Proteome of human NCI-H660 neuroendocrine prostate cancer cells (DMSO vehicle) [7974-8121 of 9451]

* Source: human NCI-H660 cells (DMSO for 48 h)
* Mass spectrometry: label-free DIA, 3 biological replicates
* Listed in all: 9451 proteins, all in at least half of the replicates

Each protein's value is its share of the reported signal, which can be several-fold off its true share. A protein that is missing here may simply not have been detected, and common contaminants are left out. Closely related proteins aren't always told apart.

{"Rank": 7974, "Gene": "FICD", "Accession": "Q9BVA6", "Protein name": "Protein adenylyltransferase FICD", "Abundance (ppm)": 4.7, "Seen in": "3/3"}
{"Rank": 7975, "Gene": "MOB3C", "Accession": "Q70IA8", "Protein name": "MOB kinase activator 3C", "Abundance (ppm)": 4.7, "Seen in": "3/3"}
{"Rank": 7976, "Gene": "CHPF2", "Accession": "Q9P2E5", "Protein name": "Chondroitin sulfate glucuronyltransferase", "Abundance (ppm)": 4.7, "Seen in": "3/3"}
{"Rank": 7977, "Gene": "FOXB1", "Accession": "Q99853", "Protein name": "Forkhead box protein B1", "Abundance (ppm)": 4.7, "Seen in": "3/3"}
{"Rank": 7978, "Gene": "SLC43A1", "Accession": "O75387", "Protein name": "Large neutral amino acids transporter small subunit 3", "Abundance (ppm)": 4.7, "Seen in": "3/3"}
{"Rank": 7979, "Gene": "IQSEC2", "Accession": "Q5JU85", "Protein name": "IQ motif and SEC7 domain-containing protein 2", "Abundance (ppm)": 4.7, "Seen in": "3/3"}
{"Rank": 7980, "Gene": "PRKAR1B", "Accession": "P31321", "Protein name": "cAMP-dependent protein kinase type I-beta regulatory subunit", "Abundance (ppm)": 4.7, "Seen in": "3/3"}
{"Rank": 7981, "Gene": "SUMF1", "Accession": "Q8NBK3", "Protein name": "Formylglycine-generating enzyme", "Abundance (ppm)": 4.7, "Seen in": "3/3"}
{"Rank": 7982, "Gene": "TMEM87B", "Accession": "Q96K49", "Protein name": "Transmembrane protein 87B", "Abundance (ppm)": 4.7, "Seen in": "3/3"}
{"Rank": 7983, "Gene": "PLEKHJ1", "Accession": "Q9NW61", "Protein name": "Pleckstrin homology domain-containing family J member 1", "Abundance (ppm)": 4.7, "Seen in": "3/3"}
{"Rank": 7984, "Gene": "NEIL2", "Accession": "Q969S2", "Protein name": "Endonuclease 8-like 2", "Abundance (ppm)": 4.7, "Seen in": "3/3"}
{"Rank": 7985, "Gene": "FANCE", "Accession": "Q9HB96", "Protein name": "Fanconi anemia group E protein", "Abundance (ppm)": 4.7, "Seen in": "3/3"}
{"Rank": 7986, "Gene": "TMEM62", "Accession": "Q0P6H9", "Protein name": "Transmembrane protein 62", "Abundance (ppm)": 4.7, "Seen in": "3/3"}
{"Rank": 7987, "Gene": "DOLK", "Accession": "Q9UPQ8", "Protein name": "Dolichol kinase", "Abundance (ppm)": 4.7, "Seen in": "3/3"}
{"Rank": 7988, "Gene": "SLC25A38", "Accession": "Q96DW6", "Protein name": "Mitochondrial glycine transporter", "Abundance (ppm)": 4.7, "Seen in": "3/3"}
{"Rank": 7989, "Gene": "CCNDBP1", "Accession": "O95273", "Protein name": "Cyclin-D1-binding protein 1", "Abundance (ppm)": 4.7, "Seen in": "3/3"}
{"Rank": 7990, "Gene": "NGF", "Accession": "P01138", "Protein name": "Beta-nerve growth factor", "Abundance (ppm)": 4.7, "Seen in": "3/3"}
{"Rank": 7991, "Gene": "ENTR1", "Accession": "Q96C92", "Protein name": "Endosome-associated-trafficking regulator 1", "Abundance (ppm)": 4.6, "Seen in": "3/3"}
{"Rank": 7992, "Gene": "ETFRF1", "Accession": "Q6IPR1", "Protein name": "Electron transfer flavoprotein regulatory factor 1", "Abundance (ppm)": 4.6, "Seen in": "3/3"}
{"Rank": 7993, "Gene": "KANK1", "Accession": "Q14678", "Protein name": "KN motif and ankyrin repeat domain-containing protein 1", "Abundance (ppm)": 4.6, "Seen in": "3/3"}
{"Rank": 7994, "Gene": "CDC6", "Accession": "Q99741", "Protein name": "Cell division control protein 6 homolog", "Abundance (ppm)": 4.6, "Seen in": "3/3"}
{"Rank": 7995, "Gene": "RAD51AP1", "Accession": "Q96B01", "Protein name": "RAD51-associated protein 1", "Abundance (ppm)": 4.6, "Seen in": "3/3"}
{"Rank": 7996, "Gene": "PABIR2", "Accession": "Q7Z309", "Protein name": "PABIR family member 2", "Abundance (ppm)": 4.6, "Seen in": "3/3"}
{"Rank": 7997, "Gene": "NDST1", "Accession": "P52848", "Protein name": "Bifunctional heparan sulfate N-deacetylase/N-sulfotransferase 1", "Abundance (ppm)": 4.6, "Seen in": "3/3"}
{"Rank": 7998, "Gene": "SLBP", "Accession": "Q14493", "Protein name": "Histone RNA hairpin-binding protein", "Abundance (ppm)": 4.6, "Seen in": "3/3"}
{"Rank": 7999, "Gene": "ZNF623", "Accession": "O75123", "Protein name": "Zinc finger protein 623", "Abundance (ppm)": 4.6, "Seen in": "3/3"}
{"Rank": 8000, "Gene": "MRTFA", "Accession": "Q969V6", "Protein name": "Myocardin-related transcription factor A", "Abundance (ppm)": 4.6, "Seen in": "3/3"}
{"Rank": 8001, "Gene": "SLX4IP", "Accession": "Q5VYV7", "Protein name": "Protein SLX4IP", "Abundance (ppm)": 4.6, "Seen in": "3/3"}
{"Rank": 8002, "Gene": "NUAK2", "Accession": "Q9H093", "Protein name": "NUAK family SNF1-like kinase 2", "Abundance (ppm)": 4.6, "Seen in": "3/3"}
{"Rank": 8003, "Gene": "ZHX1", "Accession": "Q9UKY1", "Protein name": "Zinc fingers and homeoboxes protein 1", "Abundance (ppm)": 4.6, "Seen in": "3/3"}
{"Rank": 8004, "Gene": "ZNF490", "Accession": "Q9ULM2", "Protein name": "Zinc finger protein 490", "Abundance (ppm)": 4.6, "Seen in": "3/3"}
{"Rank": 8005, "Gene": "TRIM37", "Accession": "O94972", "Protein name": "E3 ubiquitin-protein ligase TRIM37", "Abundance (ppm)": 4.6, "Seen in": "3/3"}
{"Rank": 8006, "Gene": "PDE9A", "Accession": "O76083", "Protein name": "High affinity cGMP-specific 3',5'-cyclic phosphodiesterase 9A", "Abundance (ppm)": 4.6, "Seen in": "3/3"}
{"Rank": 8007, "Gene": "RAD51", "Accession": "Q06609", "Protein name": "DNA repair protein RAD51 homolog 1", "Abundance (ppm)": 4.6, "Seen in": "3/3"}
{"Rank": 8008, "Gene": "TBC1D30", "Accession": "Q9Y2I9", "Protein name": "TBC1 domain family member 30", "Abundance (ppm)": 4.6, "Seen in": "3/3"}
{"Rank": 8009, "Gene": "ANKRD65", "Accession": "E5RJM6", "Protein name": "Ankyrin repeat domain-containing protein 65", "Abundance (ppm)": 4.6, "Seen in": "3/3"}
{"Rank": 8010, "Gene": "PANX1", "Accession": "Q96RD7", "Protein name": "Pannexin-1", "Abundance (ppm)": 4.6, "Seen in": "3/3"}
{"Rank": 8011, "Gene": "FOXN4", "Accession": "Q96NZ1", "Protein name": "Forkhead box protein N4", "Abundance (ppm)": 4.6, "Seen in": "3/3"}
{"Rank": 8012, "Gene": "DPF1", "Accession": "Q92782", "Protein name": "Zinc finger protein neuro-d4", "Abundance (ppm)": 4.6, "Seen in": "3/3"}
{"Rank": 8013, "Gene": "DYNC2I1", "Accession": "Q8WVS4", "Protein name": "Cytoplasmic dynein 2 intermediate chain 1", "Abundance (ppm)": 4.6, "Seen in": "3/3"}
{"Rank": 8014, "Gene": "PRKAG2", "Accession": "Q9UGJ0", "Protein name": "5'-AMP-activated protein kinase subunit gamma-2", "Abundance (ppm)": 4.6, "Seen in": "3/3"}
{"Rank": 8015, "Gene": "ASB3", "Accession": "Q9Y575", "Protein name": "Ankyrin repeat and SOCS box protein 3", "Abundance (ppm)": 4.6, "Seen in": "3/3"}
{"Rank": 8016, "Gene": "PNMA1", "Accession": "Q8ND90", "Protein name": "Paraneoplastic antigen Ma1", "Abundance (ppm)": 4.6, "Seen in": "3/3"}
{"Rank": 8017, "Gene": "DOCK5", "Accession": "Q9H7D0", "Protein name": "Dedicator of cytokinesis protein 5", "Abundance (ppm)": 4.6, "Seen in": "3/3"}
{"Rank": 8018, "Gene": "MEIS2", "Accession": "O14770", "Protein name": "Homeobox protein Meis2", "Abundance (ppm)": 4.6, "Seen in": "3/3"}
{"Rank": 8019, "Gene": "PARVB", "Accession": "Q9HBI1", "Protein name": "Beta-parvin", "Abundance (ppm)": 4.6, "Seen in": "3/3"}
{"Rank": 8020, "Gene": "NEK3", "Accession": "P51956", "Protein name": "Serine/threonine-protein kinase Nek3", "Abundance (ppm)": 4.6, "Seen in": "3/3"}
{"Rank": 8021, "Gene": "ELOF1", "Accession": "P60002", "Protein name": "Transcription elongation factor 1 homolog", "Abundance (ppm)": 4.6, "Seen in": "3/3"}
{"Rank": 8022, "Gene": "DUSP9", "Accession": "Q99956", "Protein name": "Dual specificity protein phosphatase 9", "Abundance (ppm)": 4.6, "Seen in": "3/3"}
{"Rank": 8023, "Gene": "C1orf21", "Accession": "Q9H246", "Protein name": "Uncharacterized protein C1orf21", "Abundance (ppm)": 4.6, "Seen in": "3/3"}
{"Rank": 8024, "Gene": "LCOR", "Accession": "Q96JN0", "Protein name": "Ligand-dependent corepressor", "Abundance (ppm)": 4.5, "Seen in": "3/3"}
{"Rank": 8025, "Gene": "CRY1", "Accession": "Q16526", "Protein name": "Cryptochrome-1", "Abundance (ppm)": 4.5, "Seen in": "3/3"}
{"Rank": 8026, "Gene": "N4BP2L1", "Accession": "Q5TBK1", "Protein name": "NEDD4-binding protein 2-like 1", "Abundance (ppm)": 4.5, "Seen in": "3/3"}
{"Rank": 8027, "Gene": "SETD1B", "Accession": "Q9UPS6", "Protein name": "Histone-lysine N-methyltransferase SETD1B", "Abundance (ppm)": 4.5, "Seen in": "3/3"}
{"Rank": 8028, "Gene": "CAPN15", "Accession": "O75808", "Protein name": "Calpain-15", "Abundance (ppm)": 4.5, "Seen in": "3/3"}
{"Rank": 8029, "Gene": "CELSR1", "Accession": "Q9NYQ6", "Protein name": "Cadherin EGF LAG seven-pass G-type receptor 1", "Abundance (ppm)": 4.5, "Seen in": "3/3"}
{"Rank": 8030, "Gene": "LIMD2", "Accession": "Q9BT23", "Protein name": "LIM domain-containing protein 2", "Abundance (ppm)": 4.5, "Seen in": "3/3"}
{"Rank": 8031, "Gene": "NADK", "Accession": "O95544", "Protein name": "NAD kinase", "Abundance (ppm)": 4.5, "Seen in": "3/3"}
{"Rank": 8032, "Gene": "WFDC2", "Accession": "Q14508", "Protein name": "WAP four-disulfide core domain protein 2", "Abundance (ppm)": 4.5, "Seen in": "3/3"}
{"Rank": 8033, "Gene": "SLC35F6", "Accession": "Q8N357", "Protein name": "Solute carrier family 35 member F6", "Abundance (ppm)": 4.5, "Seen in": "3/3"}
{"Rank": 8034, "Gene": "RNF187", "Accession": "Q5TA31", "Protein name": "E3 ubiquitin-protein ligase RNF187", "Abundance (ppm)": 4.5, "Seen in": "3/3"}
{"Rank": 8035, "Gene": "IRF2", "Accession": "P14316", "Protein name": "Interferon regulatory factor 2", "Abundance (ppm)": 4.5, "Seen in": "3/3"}
{"Rank": 8036, "Gene": "NFKB2", "Accession": "Q00653", "Protein name": "Nuclear factor NF-kappa-B p100 subunit", "Abundance (ppm)": 4.5, "Seen in": "3/3"}
{"Rank": 8037, "Gene": "ZNF784", "Accession": "Q8NCA9", "Protein name": "Zinc finger protein 784", "Abundance (ppm)": 4.5, "Seen in": "3/3"}
{"Rank": 8038, "Gene": "SURF6", "Accession": "O75683", "Protein name": "Surfeit locus protein 6", "Abundance (ppm)": 4.5, "Seen in": "3/3"}
{"Rank": 8039, "Gene": "TMPRSS6", "Accession": "Q8IU80", "Protein name": "Transmembrane protease serine 6", "Abundance (ppm)": 4.5, "Seen in": "3/3"}
{"Rank": 8040, "Gene": "ABHD15", "Accession": "Q6UXT9", "Protein name": "Protein ABHD15", "Abundance (ppm)": 4.5, "Seen in": "3/3"}
{"Rank": 8041, "Gene": "SYTL3", "Accession": "Q4VX76", "Protein name": "Synaptotagmin-like protein 3", "Abundance (ppm)": 4.5, "Seen in": "3/3"}
{"Rank": 8042, "Gene": "HCN4", "Accession": "Q9Y3Q4", "Protein name": "Potassium/sodium hyperpolarization-activated cyclic nucleotide-gated channel 4", "Abundance (ppm)": 4.5, "Seen in": "3/3"}
{"Rank": 8043, "Gene": "FRMD5", "Accession": "Q7Z6J6", "Protein name": "FERM domain-containing protein 5", "Abundance (ppm)": 4.5, "Seen in": "3/3"}
{"Rank": 8044, "Gene": "OTUD5", "Accession": "Q96G74", "Protein name": "OTU domain-containing protein 5", "Abundance (ppm)": 4.5, "Seen in": "3/3"}
{"Rank": 8045, "Gene": "TSTD2", "Accession": "Q5T7W7", "Protein name": "Thiosulfate sulfurtransferase/rhodanese-like domain-containing protein 2", "Abundance (ppm)": 4.5, "Seen in": "3/3"}
{"Rank": 8046, "Gene": "KCNK9", "Accession": "Q9NPC2", "Protein name": "Potassium channel subfamily K member 9", "Abundance (ppm)": 4.5, "Seen in": "3/3"}
{"Rank": 8047, "Gene": "STRADA", "Accession": "Q7RTN6", "Protein name": "STE20-related kinase adapter protein alpha", "Abundance (ppm)": 4.5, "Seen in": "3/3"}
{"Rank": 8048, "Gene": "TMEM120A", "Accession": "Q9BXJ8", "Protein name": "Transmembrane protein 120A", "Abundance (ppm)": 4.5, "Seen in": "3/3"}
{"Rank": 8049, "Gene": "TUBD1", "Accession": "Q9UJT1", "Protein name": "Tubulin delta chain", "Abundance (ppm)": 4.5, "Seen in": "3/3"}
{"Rank": 8050, "Gene": "ZNF76", "Accession": "P36508", "Protein name": "Zinc finger protein 76", "Abundance (ppm)": 4.5, "Seen in": "3/3"}
{"Rank": 8051, "Gene": "ZBTB25", "Accession": "P24278", "Protein name": "Zinc finger and BTB domain-containing protein 25", "Abundance (ppm)": 4.5, "Seen in": "3/3"}
{"Rank": 8052, "Gene": "XK", "Accession": "P51811", "Protein name": "Endoplasmic reticulum membrane adapter protein XK", "Abundance (ppm)": 4.5, "Seen in": "3/3"}
{"Rank": 8053, "Gene": "ZSWIM9", "Accession": "Q86XI8", "Protein name": "Uncharacterized protein ZSWIM9", "Abundance (ppm)": 4.5, "Seen in": "3/3"}
{"Rank": 8054, "Gene": "WDR72", "Accession": "Q3MJ13", "Protein name": "WD repeat-containing protein 72", "Abundance (ppm)": 4.5, "Seen in": "3/3"}
{"Rank": 8055, "Gene": "TRPM7", "Accession": "Q96QT4", "Protein name": "Transient receptor potential cation channel subfamily M member 7", "Abundance (ppm)": 4.5, "Seen in": "3/3"}
{"Rank": 8056, "Gene": "PSME3IP1", "Accession": "Q9GZU8", "Protein name": "PSME3-interacting protein", "Abundance (ppm)": 4.5, "Seen in": "3/3"}
{"Rank": 8057, "Gene": "PPTC7", "Accession": "Q8NI37", "Protein name": "Protein phosphatase PTC7 homolog", "Abundance (ppm)": 4.4, "Seen in": "3/3"}
{"Rank": 8058, "Gene": "FGD1", "Accession": "P98174", "Protein name": "FYVE, RhoGEF and PH domain-containing protein 1", "Abundance (ppm)": 4.4, "Seen in": "3/3"}
{"Rank": 8059, "Gene": "MLXIP", "Accession": "Q9HAP2", "Protein name": "MLX-interacting protein", "Abundance (ppm)": 4.4, "Seen in": "3/3"}
{"Rank": 8060, "Gene": "CRYM", "Accession": "Q14894", "Protein name": "Ketimine reductase mu-crystallin", "Abundance (ppm)": 4.4, "Seen in": "3/3"}
{"Rank": 8061, "Gene": "CCDC85B", "Accession": "Q15834", "Protein name": "Coiled-coil domain-containing protein 85B", "Abundance (ppm)": 4.4, "Seen in": "3/3"}
{"Rank": 8062, "Gene": "SPG7", "Accession": "Q9UQ90", "Protein name": "Mitochondrial inner membrane m-AAA protease component paraplegin", "Abundance (ppm)": 4.4, "Seen in": "3/3"}
{"Rank": 8063, "Gene": "ZFPM1", "Accession": "Q8IX07", "Protein name": "Zinc finger protein ZFPM1", "Abundance (ppm)": 4.4, "Seen in": "3/3"}
{"Rank": 8064, "Gene": "HAPSTR1", "Accession": "Q14CZ0", "Protein name": "HUWE1-associated protein modifying stress responses 1", "Abundance (ppm)": 4.4, "Seen in": "3/3"}
{"Rank": 8065, "Gene": "GPATCH2", "Accession": "Q9NW75", "Protein name": "G patch domain-containing protein 2", "Abundance (ppm)": 4.4, "Seen in": "3/3"}
{"Rank": 8066, "Gene": "ST8SIA4", "Accession": "Q92187", "Protein name": "CMP-N-acetylneuraminate-poly-alpha-2,8-sialyltransferase", "Abundance (ppm)": 4.4, "Seen in": "3/3"}
{"Rank": 8067, "Gene": "UBE2J1", "Accession": "Q9Y385", "Protein name": "Ubiquitin-conjugating enzyme E2 J1", "Abundance (ppm)": 4.4, "Seen in": "3/3"}
{"Rank": 8068, "Gene": "ATF6", "Accession": "P18850", "Protein name": "Cyclic AMP-dependent transcription factor ATF-6 alpha", "Abundance (ppm)": 4.4, "Seen in": "3/3"}
{"Rank": 8069, "Gene": "ZNF566", "Accession": "Q969W8", "Protein name": "Zinc finger protein 566", "Abundance (ppm)": 4.4, "Seen in": "3/3"}
{"Rank": 8070, "Gene": "CLN8", "Accession": "Q9UBY8", "Protein name": "Protein CLN8", "Abundance (ppm)": 4.4, "Seen in": "3/3"}
{"Rank": 8071, "Gene": "CLCN5", "Accession": "P51795", "Protein name": "H(+)/Cl(-) exchange transporter 5", "Abundance (ppm)": 4.4, "Seen in": "3/3"}
{"Rank": 8072, "Gene": "DENND3", "Accession": "A2RUS2", "Protein name": "DENN domain-containing protein 3", "Abundance (ppm)": 4.4, "Seen in": "3/3"}
{"Rank": 8073, "Gene": "CAMKK2", "Accession": "Q96RR4", "Protein name": "Calcium/calmodulin-dependent protein kinase kinase 2", "Abundance (ppm)": 4.4, "Seen in": "3/3"}
{"Rank": 8074, "Gene": "FCHSD1", "Accession": "Q86WN1", "Protein name": "F-BAR and double SH3 domains protein 1", "Abundance (ppm)": 4.4, "Seen in": "3/3"}
{"Rank": 8075, "Gene": "TMEM145", "Accession": "Q8NBT3", "Protein name": "Transmembrane protein 145", "Abundance (ppm)": 4.4, "Seen in": "3/3"}
{"Rank": 8076, "Gene": "MAPK7", "Accession": "Q13164", "Protein name": "Mitogen-activated protein kinase 7", "Abundance (ppm)": 4.4, "Seen in": "3/3"}
{"Rank": 8077, "Gene": "ZSCAN26", "Accession": "Q16670", "Protein name": "Zinc finger and SCAN domain-containing protein 26", "Abundance (ppm)": 4.4, "Seen in": "3/3"}
{"Rank": 8078, "Gene": "CNTNAP1", "Accession": "P78357", "Protein name": "Contactin-associated protein 1", "Abundance (ppm)": 4.4, "Seen in": "3/3"}
{"Rank": 8079, "Gene": "C11orf52", "Accession": "Q96A22", "Protein name": "Uncharacterized protein C11orf52", "Abundance (ppm)": 4.4, "Seen in": "3/3"}
{"Rank": 8080, "Gene": "GPNMB", "Accession": "Q14956", "Protein name": "Transmembrane glycoprotein NMB", "Abundance (ppm)": 4.4, "Seen in": "3/3"}
{"Rank": 8081, "Gene": "PIDD1", "Accession": "Q9HB75", "Protein name": "p53-induced death domain-containing protein 1", "Abundance (ppm)": 4.4, "Seen in": "3/3"}
{"Rank": 8082, "Gene": "GALNT18", "Accession": "Q6P9A2", "Protein name": "Polypeptide N-acetylgalactosaminyltransferase 18", "Abundance (ppm)": 4.4, "Seen in": "3/3"}
{"Rank": 8083, "Gene": "EYA1", "Accession": "Q99502", "Protein name": "Protein phosphatase EYA1", "Abundance (ppm)": 4.4, "Seen in": "3/3"}
{"Rank": 8084, "Gene": "IL17RB", "Accession": "Q9NRM6", "Protein name": "Interleukin-17 receptor B", "Abundance (ppm)": 4.4, "Seen in": "3/3"}
{"Rank": 8085, "Gene": "KDELR2", "Accession": "P33947", "Protein name": "ER lumen protein-retaining receptor 2", "Abundance (ppm)": 4.4, "Seen in": "3/3"}
{"Rank": 8086, "Gene": "HIF1AN", "Accession": "Q9NWT6", "Protein name": "Hypoxia-inducible factor 1-alpha inhibitor", "Abundance (ppm)": 4.4, "Seen in": "3/3"}
{"Rank": 8087, "Gene": "MAFB", "Accession": "Q9Y5Q3", "Protein name": "Transcription factor MafB", "Abundance (ppm)": 4.4, "Seen in": "3/3"}
{"Rank": 8088, "Gene": "USP20", "Accession": "Q9Y2K6", "Protein name": "Ubiquitin carboxyl-terminal hydrolase 20", "Abundance (ppm)": 4.4, "Seen in": "3/3"}
{"Rank": 8089, "Gene": "NKAPD1", "Accession": "Q6ZUT1", "Protein name": "Uncharacterized protein NKAPD1", "Abundance (ppm)": 4.4, "Seen in": "3/3"}
{"Rank": 8090, "Gene": "MAFF", "Accession": "Q9ULX9", "Protein name": "Transcription factor MafF", "Abundance (ppm)": 4.4, "Seen in": "3/3"}
{"Rank": 8091, "Gene": "TFDP2", "Accession": "Q14188", "Protein name": "Transcription factor Dp-2", "Abundance (ppm)": 4.4, "Seen in": "3/3"}
{"Rank": 8092, "Gene": "ZNF417", "Accession": "Q8TAU3", "Protein name": "Zinc finger protein 417", "Abundance (ppm)": 4.4, "Seen in": "3/3"}
{"Rank": 8093, "Gene": "MBTPS2", "Accession": "O43462", "Protein name": "Membrane-bound transcription factor site-2 protease", "Abundance (ppm)": 4.4, "Seen in": "3/3"}
{"Rank": 8094, "Gene": "CREBZF", "Accession": "Q9NS37", "Protein name": "CREB/ATF bZIP transcription factor", "Abundance (ppm)": 4.4, "Seen in": "3/3"}
{"Rank": 8095, "Gene": "KPTN", "Accession": "Q9Y664", "Protein name": "KICSTOR complex protein kaptin", "Abundance (ppm)": 4.4, "Seen in": "3/3"}
{"Rank": 8096, "Gene": "SLC41A2", "Accession": "Q96JW4", "Protein name": "Solute carrier family 41 member 2", "Abundance (ppm)": 4.4, "Seen in": "3/3"}
{"Rank": 8097, "Gene": "CHIC2", "Accession": "Q9UKJ5", "Protein name": "Cysteine-rich hydrophobic domain-containing protein 2", "Abundance (ppm)": 4.4, "Seen in": "3/3"}
{"Rank": 8098, "Gene": "FOXP2", "Accession": "O15409", "Protein name": "Forkhead box protein P2", "Abundance (ppm)": 4.3, "Seen in": "3/3"}
{"Rank": 8099, "Gene": "BLZF1", "Accession": "Q9H2G9", "Protein name": "Golgin-45", "Abundance (ppm)": 4.3, "Seen in": "3/3"}
{"Rank": 8100, "Gene": "USP31", "Accession": "Q70CQ4", "Protein name": "Ubiquitin carboxyl-terminal hydrolase 31", "Abundance (ppm)": 4.3, "Seen in": "3/3"}
{"Rank": 8101, "Gene": "UBTD2", "Accession": "Q8WUN7", "Protein name": "Ubiquitin domain-containing protein 2", "Abundance (ppm)": 4.3, "Seen in": "3/3"}
{"Rank": 8102, "Gene": "TTC3", "Accession": "P53804", "Protein name": "E3 ubiquitin-protein ligase TTC3", "Abundance (ppm)": 4.3, "Seen in": "3/3"}
{"Rank": 8103, "Gene": "TRIM21", "Accession": "P19474", "Protein name": "E3 ubiquitin-protein ligase TRIM21", "Abundance (ppm)": 4.3, "Seen in": "3/3"}
{"Rank": 8104, "Gene": "ASPHD1", "Accession": "Q5U4P2", "Protein name": "Aspartate beta-hydroxylase domain-containing protein 1", "Abundance (ppm)": 4.3, "Seen in": "3/3"}
{"Rank": 8105, "Gene": "HMX3", "Accession": "A6NHT5", "Protein name": "Homeobox protein HMX3", "Abundance (ppm)": 4.3, "Seen in": "3/3"}
{"Rank": 8106, "Gene": "IGFBP3", "Accession": "P17936", "Protein name": "Insulin-like growth factor-binding protein 3", "Abundance (ppm)": 4.3, "Seen in": "3/3"}
{"Rank": 8107, "Gene": "MTBP", "Accession": "Q96DY7", "Protein name": "Mdm2-binding protein", "Abundance (ppm)": 4.3, "Seen in": "3/3"}
{"Rank": 8108, "Gene": "NR2C1", "Accession": "P13056", "Protein name": "Nuclear receptor subfamily 2 group C member 1", "Abundance (ppm)": 4.3, "Seen in": "3/3"}
{"Rank": 8109, "Gene": "GADD45A", "Accession": "P24522", "Protein name": "Growth arrest and DNA damage-inducible protein GADD45 alpha", "Abundance (ppm)": 4.3, "Seen in": "3/3"}
{"Rank": 8110, "Gene": "NEK4", "Accession": "P51957", "Protein name": "Serine/threonine-protein kinase Nek4", "Abundance (ppm)": 4.3, "Seen in": "3/3"}
{"Rank": 8111, "Gene": "PNISR", "Accession": "Q8TF01", "Protein name": "Arginine/serine-rich protein PNISR", "Abundance (ppm)": 4.3, "Seen in": "3/3"}
{"Rank": 8112, "Gene": "FA2H", "Accession": "Q7L5A8", "Protein name": "Fatty acid 2-hydroxylase", "Abundance (ppm)": 4.3, "Seen in": "3/3"}
{"Rank": 8113, "Gene": "WNT11", "Accession": "O96014", "Protein name": "Protein Wnt-11", "Abundance (ppm)": 4.3, "Seen in": "3/3"}
{"Rank": 8114, "Gene": "PPP1R3F", "Accession": "Q6ZSY5", "Protein name": "Protein phosphatase 1 regulatory subunit 3F", "Abundance (ppm)": 4.3, "Seen in": "3/3"}
{"Rank": 8115, "Gene": "PIGL", "Accession": "Q9Y2B2", "Protein name": "N-acetylglucosaminyl-phosphatidylinositol de-N-acetylase", "Abundance (ppm)": 4.3, "Seen in": "3/3"}
{"Rank": 8116, "Gene": "RIN3", "Accession": "Q8TB24", "Protein name": "Ras and Rab interactor 3", "Abundance (ppm)": 4.3, "Seen in": "2/3"}
{"Rank": 8117, "Gene": "HEMK1", "Accession": "Q9Y5R4", "Protein name": "MTRF1L release factor glutamine methyltransferase", "Abundance (ppm)": 4.3, "Seen in": "3/3"}
{"Rank": 8118, "Gene": "ATXN7", "Accession": "O15265", "Protein name": "Ataxin-7", "Abundance (ppm)": 4.3, "Seen in": "3/3"}
{"Rank": 8119, "Gene": "DMTF1", "Accession": "Q9Y222", "Protein name": "Cyclin-D-binding Myb-like transcription factor 1", "Abundance (ppm)": 4.3, "Seen in": "3/3"}
{"Rank": 8120, "Gene": "EME1", "Accession": "Q96AY2", "Protein name": "Structure-specific endonuclease subunit EME1", "Abundance (ppm)": 4.3, "Seen in": "3/3"}
{"Rank": 8121, "Gene": "LMO4", "Accession": "P61968", "Protein name": "LIM domain transcription factor LMO4", "Abundance (ppm)": 4.3, "Seen in": "3/3"}